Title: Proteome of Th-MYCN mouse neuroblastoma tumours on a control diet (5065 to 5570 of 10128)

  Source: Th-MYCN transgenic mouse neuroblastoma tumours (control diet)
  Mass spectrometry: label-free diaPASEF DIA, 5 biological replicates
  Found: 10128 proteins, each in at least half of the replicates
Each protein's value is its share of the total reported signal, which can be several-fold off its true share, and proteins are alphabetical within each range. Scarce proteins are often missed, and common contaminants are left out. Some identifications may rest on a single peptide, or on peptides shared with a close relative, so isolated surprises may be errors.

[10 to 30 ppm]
  Abcb1b ATP-dependent translocase ABCB1
  Abcb8 Mitochondrial potassium channel ATP-binding subunit
  Abhd14b Putative protein-lysine deacylase ABHD14B
  Acap2 Arf-GAP with coiled-coil, ANK repeat and PH domain-containing protein 2
  Acap3 Arf-GAP with coiled-coil, ANK repeat and PH domain-containing protein
  Acd Adrenocortical dysplasia protein
  Acsf3 Malonate--CoA ligase ACSF3, mitochondrial
  Acsm5 Acyl-coenzyme A synthetase ACSM5, mitochondrial
  Acss3 Acyl-CoA synthetase short-chain family member 3, mitochondrial
  Adarb1 Double-stranded RNA-specific editase 1
  Adarb2 Double-stranded RNA-specific editase B2
  Adat1 tRNA-specific adenosine deaminase 1
  Adck1 AarF domain-containing protein kinase 1
  Adgre1 Adhesion G protein-coupled receptor E1
  Aen Apoptosis-enhancing nuclease
  Agpat4 1-acyl-sn-glycerol-3-phosphate acyltransferase delta
  Ahcyl1 S-adenosylhomocysteine hydrolase-like protein 1
  Akap13 A-kinase anchor protein 13
  Alk ALK tyrosine kinase receptor
  Amer2 APC membrane recruitment protein 2
  Ankmy2 Ankyrin repeat and MYND domain-containing protein 2
  Ap4m1 AP-4 complex subunit mu-1
  Ap4s1 AP-4 complex subunit sigma-1
  Arfgef3 Brefeldin A-inhibited guanine nucleotide-exchange protein 3
  Arih2 E3 ubiquitin-protein ligase ARIH2
  Arl5b ADP-ribosylation factor-like protein 5B
  Ascc2 Activating signal cointegrator 1 complex subunit 2
  Atp5pf ATP synthase peripheral stalk subunit F6, mitochondrial
  Atp6v0a2 V-type proton ATPase 116 kDa subunit a 2
  Atp6v0c V-type proton ATPase 16 kDa proteolipid subunit c
  Atp7a Copper-transporting ATPase 1
  B3galt6 Beta-1,3-galactosyltransferase 6
  B3GNT2 N-acetyllactosaminide beta-1,3-N-acetylglucosaminyltransferase 2
  B4galnt1 Beta-1,4 N-acetylgalactosaminyltransferase 1
  B4galnt4 N-acetyl-beta-glucosaminyl-glycoprotein 4-beta-N-acetylgalactosaminyltransferase 1
  B9d2 B9 domain-containing protein 2
  Baz2b Bromodomain adjacent to zinc finger domain protein 2B
  Bet1l BET1-like protein
  Bex2 Protein BEX2
  Birc5 Baculoviral IAP repeat-containing protein 5
  Blm RecQ-like DNA helicase BLM
  Bnip2 BCL2/adenovirus E1B 19 kDa protein-interacting protein 2
  Braf Serine/threonine-protein kinase B-raf
  Brd8 Bromodomain-containing protein 8
  C7 Complement component C7
  Cacul1 CDK2-associated and cullin domain-containing protein 1
  Calb1 Calbindin
  Camlg Guided entry of tail-anchored proteins factor CAMLG
  Casp8 Caspase-8
  Cblb E3 ubiquitin-protein ligase CBL-B
  Ccdc106 Coiled-coil domain-containing protein 106
  Ccnt1 Cyclin-T1
  Cd109 CD109 antigen
  Cd63 CD63 antigen
  Cd99 CD99 antigen
  Cdc37l1 Hsp90 co-chaperone Cdc37-like 1
  Cdc42ep4 Cdc42 effector protein 4
  Cdkal1 Threonylcarbamoyladenosine tRNA methylthiotransferase
  Cdt1 DNA replication factor Cdt1
  Cel Bile salt-activated lipase
  Cend1 Cell cycle exit and neuronal differentiation protein 1
  Cenpc Centromere protein C
  Ces2e Pyrethroid hydrolase Ces2e
  Cfap410 Cilia- and flagella-associated protein 410
  Chchd4 Mitochondrial intermembrane space import and assembly protein 40
  Chil3 Chitinase-like protein 3
  Chka Choline kinase alpha
  Chuk Inhibitor of nuclear factor kappa-B kinase subunit alpha
  Cks2 Cyclin-dependent kinases regulatory subunit 2
  Clcc1 Chloride channel CLIC-like protein 1
  Clec11a C-type lectin domain family 11 member A
  Clptm1l Lipid scramblase CLPTM1L
  Cmbl Carboxymethylenebutenolidase homolog
  Cnot4 CCR4-NOT transcription complex subunit 4
  Cnp 2',3'-cyclic-nucleotide 3'-phosphodiesterase
  Cntn1 Contactin-1
  Cog1 Conserved oligomeric Golgi complex subunit 1
  Cog3 Conserved oligomeric Golgi complex subunit 3
  Cog8 Conserved oligomeric Golgi complex subunit 8
  Col3a1 Collagen alpha-1(III) chain
  Commd6 COMM domain-containing protein 6
  Cr1l Complement component receptor 1-like protein
  Crp C-reactive protein
  Crtap Cartilage-associated protein
  Csnk1g3 Casein kinase I isoform gamma-3
  Cyp2d22 Cytochrome P450
  D17h6s53e Uncharacterized protein C6orf47 homolog
  Daxx Death domain-associated protein 6
  Dcaf5 DDB1- and CUL4-associated factor 5
  Dennd4c DENN domain-containing protein 4C
  Derl2 Derlin-2
  Dgkh Diacylglycerol kinase eta
  Dgkz Diacylglycerol kinase
  Dhx35 Probable ATP-dependent RNA helicase DHX35
  Diablo Diablo IAP-binding mitochondrial protein
  Dlg4 Disks large homolog 4
  Dlx5 Homeobox protein DLX-5
  Dmac2l ATP synthase subunit s, mitochondrial
  Dnttip1 Deoxynucleotidyltransferase terminal-interacting protein 1
  Doc2a Double C2-like domain-containing protein alpha
  Dolpp1 Dolichyldiphosphatase 1
  Dpy19l1 Protein C-mannosyl-transferase DPY19L1
  Dvl2 Segment polarity protein dishevelled homolog DVL-2
  Dym Dymeclin
  Dzip3 E3 ubiquitin-protein ligase DZIP3
  Ecel1 Endothelin-converting enzyme-like 1
  Ect2 Protein ECT2
  Eef1akmt2 EEF1A lysine methyltransferase 2
  Eif2d Eukaryotic translation initiation factor 2D
  Eif3j1 Eukaryotic translation initiation factor 3 subunit J-A
  Elmod2 ELMO domain-containing protein 2
  Eloa Elongin-A
  Elovl5 Very long chain fatty acid elongase 5
  Ep300 Histone acetyltransferase p300
  Ephx2 Bifunctional epoxide hydrolase 2
  Ercc2 General transcription and DNA repair factor IIH helicase subunit XPD
  Esam Endothelial cell-selective adhesion molecule
  Etfrf1 Electron transfer flavoprotein regulatory factor 1
  Exd2 Exonuclease 3'-5' domain-containing protein 2
  Exoc1 Exocyst complex component 1
  Exoc6 Exocyst complex component 6
  Extl2 Exostosin-like 2
  F9 Coagulation factor IX
  Fam114a1 Protein Noxp20
  Fam169a Soluble lamin-associated protein of 75 kDa
  Fam20b Glycosaminoglycan xylosylkinase
  Fbp2 Fructose-1,6-bisphosphatase isozyme 2
  Fbxo21 F-box only protein 21
  Fech Ferrochelatase, mitochondrial
  Fhip2a FHF complex subunit HOOK interacting protein 2A
  Fibp Acidic fibroblast growth factor intracellular-binding protein
  Fmo1 Flavin-containing monooxygenase 1
  Gabarapl1 Gamma-aminobutyric acid receptor-associated protein-like 1
  Gale UDP-glucose 4-epimerase
  Galnt12 Polypeptide N-acetylgalactosaminyltransferase 12
  Gbp2 Guanylate-binding protein 2
  Gcc2 GRIP and coiled-coil domain-containing protein 2
  Gch1 GTP cyclohydrolase 1
  Gemin2 Gem-associated protein 2
  Ggh Gamma-glutamyl hydrolase
  Ggps1 Geranylgeranyl pyrophosphate synthase
  Gid8 Glucose-induced degradation protein 8 homolog
  Gins1 DNA replication complex GINS protein PSF1
  Gins3 DNA replication complex GINS protein PSF3
  Gle1 mRNA export factor GLE1
  Glt8d1 Glycosyltransferase 8 domain-containing protein 1
  Gm17949 Predicted gene, 17949
  Gm5478 Predicted pseudogene 5478
  Gnb1 Guanine nucleotide-binding protein G(I)/G(S)/G(T) subunit beta-1
  Gng2 Guanine nucleotide-binding protein G(I)/G(S)/G(O) subunit gamma-2
  Gng3 Guanine nucleotide-binding protein G(I)/G(S)/G(O) subunit gamma-3
  Gng5 Guanine nucleotide-binding protein G(I)/G(S)/G(O) subunit gamma-5
  Golga7 Golgin subfamily A member 7
  Gosr2 Golgi SNAP receptor complex member 2
  Gp1bb Platelet glycoprotein Ib beta chain
  Gpm6b Neuronal membrane glycoprotein M6-b
  Grk6 G protein-coupled receptor kinase 6
  Grpel2 GrpE protein homolog 2, mitochondrial
  Gsta4 Glutathione S-transferase A4
  Gstcd Glutathione S-transferase C-terminal domain-containing protein
  Gstt1 Glutathione S-transferase theta-1
  Gtf2h2 General transcription factor IIH subunit 2
  Gtpbp6 Putative GTP-binding protein 6
  Gucy1a1 Guanylate cyclase soluble subunit alpha-1
  Haus1 HAUS augmin-like complex subunit 1
  Haus3 HAUS augmin-like complex subunit 3
  Haus5 HAUS augmin-like complex subunit 5
  Hgsnat Heparan-alpha-glucosaminide N-acetyltransferase
  Hsdl2 Hydroxysteroid dehydrogenase-like protein 2
  Ifi204 Interferon-activable protein 204
  Ift140 Intraflagellar transport protein 140 homolog
  Ift22 Intraflagellar transport protein 22 homolog
  Ighv7-3 Immunoglobulin heavy variable 7-3
  Il16 Pro-interleukin-16
  Ing4 Inhibitor of growth protein 4
  Inpp5a Inositol polyphosphate-5-phosphatase A
  Iqgap2 Ras GTPase-activating-like protein IQGAP2
  Iqgap3 IQ motif containing GTPase activating protein 3
  Irgm1 Immunity-related GTPase family M protein 1
  Iscu Iron-sulfur cluster assembly enzyme ISCU
  Itpr1 Inositol 1,4,5-trisphosphate-gated calcium channel ITPR1
  Jak1 Tyrosine-protein kinase
  Katnb1 Katanin p80 WD40 repeat-containing subunit B1
  Khk Ketohexokinase
  Kiaa0319l Dyslexia-associated protein KIAA0319-like protein
  Kiaa2013 Uncharacterized protein KIAA2013
  Klhl41 Kelch-like protein 41
  Lage3 EKC/KEOPS complex subunit Lage3
  Lcp2 Lymphocyte cytosolic protein 2
  Ldb1 LIM domain-binding protein 1
  Lifr Leukemia inhibitory factor receptor
  Lin7c Protein lin-7 homolog C
  Lmo1 Rhombotin-1
  Lonrf2 LON peptidase N-terminal domain and ring finger 2
  Lpcat2 Lysophosphatidylcholine acyltransferase 2
  Ltf Lactotransferrin
  Maco1 Macoilin
  Magel2 MAGE-like protein 2
  Man1a2 Mannosyl-oligosaccharide 1,2-alpha-mannosidase IB
  Man2a2 Alpha-mannosidase 2x
  Manba Beta-mannosidase
  Mark1 Serine/threonine-protein kinase MARK1
  Masp2 Mannan-binding lectin serine protease 2
  Mat1a S-adenosylmethionine synthase isoform type-1
  Mbip MAP3K12-binding inhibitory protein 1
  Mbl2 Mannose-binding protein C
  Med19 Mediator of RNA polymerase II transcription subunit 19
  Mettl9 Protein-L-histidine N-pros-methyltransferase
  Mgst3 Glutathione S-transferase 3, mitochondrial
  Mindy2 Ubiquitin carboxyl-terminal hydrolase MINDY-2
  Mis12 Protein MIS12 homolog
  Mmrn1 Multimerin-1
  Mprip Myosin phosphatase Rho-interacting protein
  Mrm2 rRNA methyltransferase 2, mitochondrial
  Mrpl32 Large ribosomal subunit protein bL32m
  Mrpl48 Large ribosomal subunit protein mL48
  Mrps12 Small ribosomal subunit protein uS12m
  mt-Nd3 NADH-ubiquinone oxidoreductase chain 3
  Mtmr4 Phosphatidylinositol-3,5-bisphosphate 3-phosphatase MTMR4
  Mtpap Poly(A) RNA polymerase, mitochondrial
  Mttp Microsomal triglyceride transfer protein large subunit
  Mul1 Mitochondrial ubiquitin ligase activator of NFKB 1
  Myl2 Myosin regulatory light chain 2, ventricular/cardiac muscle isoform
  Myot Myotilin
  Myoz1 Myozenin-1
  Mzt2 Mitotic-spindle organizing protein 2
  N4bp1 NEDD4-binding protein 1
  Naalad2 N-acetylated-alpha-linked acidic dipeptidase 2
  Ncald Neurocalcin-delta
  Ncam2 Neural cell adhesion molecule 2
  Ncaph2 Condensin-2 complex subunit H2
  Ncf2 Neutrophil cytosol factor 2
  Ncoa3 Nuclear receptor coactivator
  Ndc80 Kinetochore protein NDC80 homolog
  Ndrg1 Protein NDRG1
  Negr1 Neuronal growth regulator 1
  Neurl4 Neuralized-like protein 4
  Npdc1 Neural proliferation differentiation and control protein 1
  Nsg1 Neuronal vesicle trafficking-associated protein 1
  Nsg2 Neuronal vesicle trafficking-associated protein 2
  Nub1 NEDD8 ultimate buster 1
  Nudt12 NAD-capped RNA hydrolase NUDT12
  Numbl Numb-like protein
  Nusap1 Nucleolar and spindle-associated protein 1
  Odr4 Protein odr-4 homolog
  Oplah 5-oxoprolinase
  Orc1 Origin recognition complex subunit 1
  Osbpl1a Oxysterol-binding protein-related protein 1
  Osbpl2 Oxysterol-binding protein-related protein 2
  Osbpl3 Oxysterol-binding protein
  Osbpl5 Oxysterol-binding protein-related protein 5
  Ostc Oligosaccharyltransferase complex subunit OSTC
  Otc Ornithine transcarbamylase, mitochondrial
  Pald1 Paladin
  Patz1 POZ (BTB) and AT hook-containing zinc finger 1
  Pcf11 Pre-mRNA cleavage complex 2 protein Pcf11
  Pex1 Peroxisomal ATPase PEX1
  Pex16 Peroxisomal membrane protein PEX16
  Pex19 Peroxisomal biogenesis factor 19
  Pex3 Peroxisomal biogenesis factor 3
  Pfn2 Profilin-2
  Pgbd5 PiggyBac transposable element-derived protein 5
  Pgm5 Phosphoglucomutase-like protein 5
  Phf20l1 PHD finger protein 20-like protein 1
  Phkb Phosphorylase b kinase regulatory subunit beta
  Phospho1 Phosphoethanolamine/phosphocholine phosphatase
  Pi4kb Phosphatidylinositol 4-kinase beta
  Pigb GPI alpha-1,2-mannosyltransferase 3
  Pik3ca Phosphatidylinositol 4,5-bisphosphate 3-kinase catalytic subunit alpha isoform
  Pip4p1 Type 1 phosphatidylinositol 4,5-bisphosphate 4-phosphatase
  Plod2 Procollagen-lysine,2-oxoglutarate 5-dioxygenase 2
  Plscr3 Phospholipid scramblase 3
  Plxna1 Plexin-A1
  Plxna4 Plexin-A4
  Pnkd Probable thioesterase PNKD
  Polr3c DNA-directed RNA polymerase III subunit RPC3
  Pon2 Serum paraoxonase/arylesterase 2
  Pphln1 Periphilin 1
  Prkci Protein kinase C iota type
  Prmt6 Protein arginine N-methyltransferase 6
  Prorsd1 Prolyl-tRNA synthetase associated domain-containing protein 1
  Prpf40b Pre-mRNA-processing factor 40 homolog B
  Psmb10 Proteasome subunit beta type-10
  Psmc3ip Homologous-pairing protein 2 homolog
  Ptcd2 Pentatricopeptide repeat-containing protein 2, mitochondrial
  Ptges2 Prostaglandin E synthase 2
  Ptk2b Protein-tyrosine kinase 2-beta
  Ptpn4 Tyrosine-protein phosphatase non-receptor type 4
  Q80X32 UPF0461 protein C5orf24 homolog
  R3hcc1 R3H and coiled-coil domain-containing protein 1
  Rab3ip RAB3A interacting protein
  Rabep2 Rab GTPase-binding effector protein 2
  Rai1 Retinoic acid-induced protein 1
  Rangrf Ran guanine nucleotide release factor
  Rap2c Ras-related protein Rap-2c
  Rasal3 RAS protein activator like-3
  Rassf1 Ras association domain-containing protein 1
  Rbm18 Probable RNA-binding protein 18
  Rbm45 RNA-binding protein 45
  Rbms3 RNA-binding motif, single-stranded-interacting protein 3
  Rbsn Rabenosyn-5
  Rdh14 Retinol dehydrogenase 14
  Recql ATP-dependent DNA helicase Q1
  Reep2 Receptor expression-enhancing protein 2
  Reep4 Receptor expression-enhancing protein 4
  Rex1bd Required for excision 1-B domain-containing protein
  Rfk Riboflavin kinase
  Riox1 Ribosomal oxygenase 1
  Rmnd1 Required for meiotic nuclear division protein 1 homolog
  Rnaset2a/Rnaset2b Ribonuclease T2-A
  Rpp14 Ribonuclease P protein subunit p14
  Rrp8 Ribosomal RNA-processing protein 8
  Rsrc1 Serine/Arginine-related protein 53
  Rtf2 Replication termination factor 2
  Rtn2 Reticulon-2
  Rxra Retinoic acid receptor RXR-alpha
  Rxrb Retinoic acid receptor RXR-beta
  Sacs Sacsin
  Samd4a Protein Smaug homolog 1
  Sap30l Histone deacetylase complex subunit SAP30L
  Scaper S phase cyclin A-associated protein in the ER
  Scg2 Secretogranin-2
  Sdf4 45 kDa calcium-binding protein
  Septin10 Septin-10
  Septin4 Septin-4
  Septin8 Septin
  Serpinb9 Leukocyte elastase inhibitor
  Serpine2 Glia-derived nexin
  Sfswap Splicing factor, suppressor of white-apricot homolog
  Sfxn2 Sideroflexin-2
  Sgce Epsilon-sarcoglycan
  Sgf29 SAGA-associated factor 29
  Sgsh Heparan N-sulfatase
  Sh3kbp1 SH3 domain-containing kinase-binding protein 1
  Shcbp1 SHC SH2 domain-binding protein 1
  Sirt6 NAD-dependent protein deacylase sirtuin-6
  Skap2 Src kinase-associated phosphoprotein 2
  Slc11a1 Natural resistance-associated macrophage protein 1
  Slc12a7 Solute carrier family 12 member 7
  Slc22a17 Solute carrier family 22 member 17
  Slc27a3 Long-chain fatty acid transport protein 3
  Slc2a3 Solute carrier family 2, facilitated glucose transporter member 3
  Slc2a4 Solute carrier family 2, facilitated glucose transporter member 4
  Slc30a9 Proton-coupled zinc antiporter SLC30A9, mitochondrial
  Slc38a2 Sodium-coupled neutral amino acid symporter 2
  Slc38a7 Sodium-coupled neutral amino acid transporter 7
  Slfn14 Protein SLFN14
  Smg6 Telomerase-binding protein EST1A
  Smg9 Nonsense-mediated mRNA decay factor SMG9
  Smim11 Small integral membrane protein 11
  Smim8 Small integral membrane protein 8
  Smpd3 Sphingomyelin phosphodiesterase 3
  Snrk SNF-related serine/threonine-protein kinase
  Snta1 Alpha-1-syntrophin
  Snx16 Sorting nexin-16
  Spc24 Kinetochore protein Spc24
  Spen Msx2-interacting protein
  Sphk2 Sphingosine kinase 2
  Sppl2a Signal peptide peptidase-like 2A
  Spryd7 SPRY domain-containing protein 7
  Sptlc1 Serine palmitoyltransferase 1
  Srgap1 SLIT-ROBO Rho GTPase-activating protein 1
  Ssbp3 Single-stranded DNA-binding protein 3
  Stambp STAM-binding protein
  Stard7 StAR-related lipid transfer protein 7, mitochondrial
  Stk3 Serine/threonine-protein kinase 3
  Stk38l Serine/threonine-protein kinase 38-like
  Stx18 Syntaxin-18
  Stx1a Syntaxin-1A
  Stx8 Syntaxin-8
  Stxbp2 Syntaxin-binding protein 2
  Sv2c Synaptic vesicle glycoprotein 2C
  Szrd1 SUZ RNA-binding domain-containing
  Tada1 Transcriptional adapter 1
  Taf4 TATA-box binding protein associated factor 4
  Taf5 Transcription initiation factor TFIID subunit 5
  Tax1bp3 Tax1-binding protein 3
  Tbc1d10a TBC1 domain family member 10A
  Tbc1d10b TBC1 domain family member 10B
  Tbc1d24 TBC1 domain family member 24
  Tbc1d4 TBC1 domain family member 4
  Tbc1d9 TBC1 domain family member 9
  Tbc1d9b TBC1 domain family member 9B
  Tbp TATA-box-binding protein
  Tdrd3 Tudor domain-containing protein 3
  Thoc7 THO complex subunit 7 homolog
  Tlcd3b Ceramide synthase
  Tm9sf1 Transmembrane 9 superfamily member 1
  Tmbim6 Bax inhibitor 1
  Tmc4 Voltage-gated chloride channel TMC4
  Tmem126b Complex I assembly factor TMEM126B, mitochondrial
  Tmem161a Transmembrane protein 161A
  Tmem209 Transmembrane protein 209
  Tmem41a Transmembrane protein 41A
  Tmem87b Transmembrane protein 87B
  Tnnt1 Troponin T, slow skeletal muscle
  Topbp1 DNA topoisomerase 2-binding protein 1
  Tox3 TOX high mobility group box family member 3
  Tp53bp2 Apoptosis-stimulating of p53 protein 2
  Tprkb EKC/KEOPS complex subunit Tprkb
  Traf6 TNF receptor-associated factor 6
  Trim72 Tripartite motif-containing protein 72
  Trip10 Cdc42-interacting protein 4
  Triqk Triple QxxK/R motif-containing protein
  Tsc1 Hamartin
  Tsc2 Tuberin
  Tsen54 tRNA-splicing endonuclease subunit Sen54
  Ttyh3 Protein tweety homolog 3
  Tubgcp4 Gamma-tubulin complex component 4
  Tut1 Speckle targeted PIP5K1A-regulated poly(A) polymerase
  Tvp23b Golgi apparatus membrane protein TVP23 homolog B
  Uba7 Ubiquitin-like modifier-activating enzyme 7
  Ube2g1 Ubiquitin-conjugating enzyme E2 G1
  Uggt2 UDP-glucose:glycoprotein glucosyltransferase 1
  Uox Uricase
  Urah 5-hydroxyisourate hydrolase
  Usp16 Ubiquitin carboxyl-terminal hydrolase 16
  Usp48 Ubiquitin carboxyl-terminal hydrolase 48
  Vmp1 Vacuole membrane protein 1
  Vps13a Intermembrane lipid transfer protein VPS13A
  Vps37a Vacuolar protein sorting-associated protein 37A
  Vsnl1 Visinin-like protein 1
  Wdfy3 WD repeat and FYVE domain-containing protein 3
  Wdr45 WD repeat domain phosphoinositide-interacting protein 4
  Wdr76 WD repeat-containing protein 76
  Yod1 Ubiquitin thioesterase OTU1
  Zbtb33 Transcriptional regulator Kaiso
  Zc3hc1 Zinc finger C3HC-type protein 1
  Zfand3 AN1-type zinc finger protein 3
  Zfp41 Zinc finger protein 41
  Zfp512b Zinc finger protein 512B
  Zhx1 Zinc fingers and homeoboxes protein 1
  Zik1 Zinc finger protein interacting with ribonucleoprotein K
  Zmynd11 Zinc finger MYND domain-containing protein 11
  Zmynd8 Zinc finger, MYND-type containing 8
  Znf462 Zinc finger protein 462
  Znf536 Zinc finger protein 536
  Zng1 Zinc-regulated GTPase metalloprotein activator 1
  Zzef1 Zinc finger, ZZ-type with EF hand domain 1

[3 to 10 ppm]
  Aagab Alpha- and gamma-adaptin-binding protein p34
  Abl2 Tyrosine-protein kinase ABL2
  Acot2 Acyl-coenzyme A thioesterase 2, mitochondrial
  Adcyap1r1 Pituitary adenylate cyclase-activating polypeptide type I receptor
  Akap10 A-kinase anchor protein 10, mitochondrial
  Aldh1a7 Aldehyde dehydrogenase, cytosolic 1
  Atp2b4 Plasma membrane calcium-transporting ATPase 4
  Atpaf2 ATP synthase mitochondrial F1 complex assembly factor 2
  Bmp1 Bone morphogenetic protein 1
  Chrna4 Neuronal acetylcholine receptor subunit alpha-4
  Cir1 Corepressor interacting with RBPJ 1
  Dennd6a Protein DENND6A
  Eaf1 ELL-associated factor 1
  Efs Embryonal Fyn-associated substrate
  Ehbp1l1 EH domain binding protein 1-like 1
  Erich1 Glutamate rich 1
  Fam8a1 Family with sequence similarity 8, member A1
  Fcgr2 Low affinity immunoglobulin gamma Fc region receptor II
  Fhod1 FH1/FH2 domain-containing protein 1
  Gpatch11 G patch domain-containing protein 11
  Gprasp3 G protein-coupled receptor associated sorting protein 3
  Homer3 Homer protein homolog 3
  Hsd17b11 Estradiol 17-beta-dehydrogenase 11
  Ift122 Intraflagellar transport protein 122 homolog
  Ikbkb Inhibitor of nuclear factor kappa-B kinase subunit beta
  Kank2 KN motif and ankyrin repeat domain-containing protein 2
  Kcnab2 Voltage-gated potassium channel subunit beta-2
  Kif13a Kinesin-like protein KIF13A
  Klf13 Krueppel-like factor 13
  Lamtor5 Ragulator complex protein LAMTOR5
  Leng8 Leukocyte receptor cluster (LRC) member 8
  Lmcd1 LIM and cysteine-rich domains protein 1
  Lpcat4 Lysophospholipid acyltransferase LPCAT4
  Magee1 Melanoma-associated antigen E1
  Med20 Mediator of RNA polymerase II transcription subunit 20
  Myl12a Myosin, light chain 12A, regulatory, non-sarcomeric
  Naprt Nicotinate phosphoribosyltransferase
  Ncoa6 Nuclear receptor coactivator 6
  Nmt2 Glycylpeptide N-tetradecanoyltransferase 2
  Pacsin1 Protein kinase C and casein kinase substrate in neurons protein 1
  Pcnt Pericentrin (kendrin)
  Pet117 Protein PET117 homolog, mitochondrial
  Pla2g12a Group XIIA secretory phospholipase A2
  Poc1a POC1 centriolar protein homolog A
  Polr3d DNA-directed RNA polymerase III subunit RPC4
  Ppfibp1 Liprin-beta-1
  Qser1 Glutamine and serine-rich protein 1
  Rcbtb1 RCC1 and BTB domain-containing protein 1
  Rgs3 Regulator of G-protein signaling 3
  Rnf187 E3 ubiquitin-protein ligase RNF187
  S2bpcox16 Cytochrome c oxidase assembly protein COX16 homolog, mitochondrial
  Sirt1 NAD-dependent protein deacetylase sirtuin-1
  Slc39a14 Metal cation symporter ZIP14
  Suv39h1 Histone-lysine N-methyltransferase SUV39H1
  Ticrr Treslin
  Tle4 Transducin-like enhancer protein 4
  Tppp Tubulin polymerization-promoting protein
  Trmt61a tRNA (adenine(58)-N(1))-methyltransferase catalytic subunit TRMT61A
  Ube2f NEDD8-conjugating enzyme UBE2F
  Uprt Uracil phosphoribosyltransferase homolog
  Usf1 Upstream stimulatory factor 1
  Usp22 Ubiquitin carboxyl-terminal hydrolase 22
  Wwox WW domain-containing oxidoreductase
  Zfp91 E3 ubiquitin-protein ligase ZFP91
  Zfpl1 Zinc finger protein-like 1
  Zmat2 Zinc finger matrin-type protein 2
  Znf516 Zinc finger protein 516